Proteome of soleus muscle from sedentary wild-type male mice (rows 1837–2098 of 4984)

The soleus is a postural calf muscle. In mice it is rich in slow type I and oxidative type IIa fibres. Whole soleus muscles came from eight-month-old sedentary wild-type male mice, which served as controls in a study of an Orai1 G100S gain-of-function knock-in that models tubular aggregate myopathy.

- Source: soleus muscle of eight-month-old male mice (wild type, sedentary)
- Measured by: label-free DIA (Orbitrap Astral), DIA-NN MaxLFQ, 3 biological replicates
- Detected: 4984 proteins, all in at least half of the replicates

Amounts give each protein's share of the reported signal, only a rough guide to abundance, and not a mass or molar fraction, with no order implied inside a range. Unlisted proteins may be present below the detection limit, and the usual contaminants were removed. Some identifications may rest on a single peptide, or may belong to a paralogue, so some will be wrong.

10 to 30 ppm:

- 2310061I04Rik
- Abcc9
- Abcf1
- Acaca
- Acsf2
- Acsf3
- Actr1b
- Acy1
- Adck1
- Ago3/Ago2
- Ahcyl2/Ahcyl1
- Akap6
- Ap1g1
- Ap2a2
- Apex1
- Appl2
- Arcn1
- Arhgef6/Arhgef7
- Arl1
- Arpc5
- Asah1
- Asb2
- Atp1b4
- Bad
- Bcap29
- Bcs1l
- Bles03
- Bpnt1
- Btf3l4
- Bzw1
- C1qc
- C5
- Caprin1
- Ccdc47
- Ccs
- Cd47
- Cep131
- Cfb
- Chmp2a
- Chpt1
- Clic4
- Clic5
- Clpb
- Clpx
- Clta
- Cnn1
- Cog4
- Cox6a2
- Cox7a2l
- Cpox
- Cpq
- Cpt1a/Cpt1b
- Creb1
- Csnk1a1
- Cst3
- Cygb
- Dbnl
- Dcun1d2
- Ddx6
- Dek
- Dffa
- Dhrs7
- Dnm2/Dnm3
- Dpm1
- Drg2
- Echdc1
- Edf1
- Eif2a
- Eif5b
- Emc6
- Eps15l1
- Erlin2
- Esyt1
- Fbp2
- Fbxo6
- Fdx1
- Fdxr
- Fgf1
- Flad1
- Flot1
- Flot2
- Fmo2
- Fnta
- Fscn1
- Fubp1
- Fxn
- G3bp2
- Gadd45gip1
- Gcn1
- Gda
- Gfer
- Gfus
- Gls
- Glul
- Gpc1
- Grb14
- Grsf1
- H2-L
- Hmcn2
- Homer2
- Hook3
- Hras
- Hsd17b11
- Hsdl1
- Hsph1
- Huwe1
- Hyou1
- Iba57
- Ighg1
- Ilf2
- Ilvbl
- Inhca
- Iqgap1
- Itga1
- Itih3
- Kank3
- Kcna7
- Khsrp
- Kifbp
- Klc2
- Klhl31
- Lactb
- Ldah
- Lgalsl
- Lima1
- Lman2
- Lrrc2
- Lsmem2
- Lypla2
- Maip1
- Mars1
- Mbnl1
- Mecp2
- Mfap5
- Micu1
- Micu2
- Mlec
- Mmaa
- Mrpl10
- Mrpl16
- Mrpl19
- Mrpl21
- Mrpl22
- Mrpl28
- Mrpl39
- Mrpl43
- Mrps5
- Msrb2
- Mtch1
- Mterf2
- Mybbp1a
- Myl10
- Naa50
- Nans
- Napg
- Ncln
- Nln
- Nt5c2
- Nudt6
- Nup93
- Oma1
- Parl
- Pdcl3
- Pdia4
- Pepd
- Phykpl
- Picalm
- Pik3c2a
- Pip4k2b
- Pitpnb
- Plin1
- Pnpla8
- Podxl
- Poldip2
- Por
- Ppcs
- Ppif
- Ppp2r5d
- Ppp3cb/Ppp3ca
- Pptc7
- Prpf8
- Psmg1
- Ptrh2
- Purb
- Rad23b
- Raly
- Rbm8a
- Rbmxl1
- Retreg1
- Rhog
- Rhot2
- Rilp
- Rnpep
- Rnps1
- Rps24
- Rps6ka1/Rps6ka3/Rps6ka2
- Rraga
- Rrbp1
- Sarnp
- Scn4a
- Sec14l2
- Sec24c
- Sec31a
- Selenoo
- Sephs1
- Septin8
- Serpinf2
- Sf3b3
- Sfxn3
- Sgpl1
- Sirt3
- Skic8
- Skp1
- Slc12a2
- Slc25a51
- Slk
- Smpx
- Snrpd1
- Snx27
- Sorbs3
- Spta1
- Srpra
- Ssb
- Stat3
- Stbd1
- Stom
- Stt3a
- Stx7
- Stxbp3
- Sub1
- Sun1
- Surf1
- Sync
- Synj2bp
- Tacc2
- Taf2
- Tatdn1
- Them6
- Timmdc1
- Tmem177
- Tmem70
- Tmlhe
- Tomm34
- Trim54
- Tspo
- Txndc5
- Ubac1
- Ube2d1
- Ube2h
- Ube3c
- Ubxn1
- Uqcc2
- Uros
- Usp24
- Vamp8
- Vps13c
- Vps36
- Vps4b/Vps4a
- Vtn
- Wdr45b
- Xpo7
- Ywhaq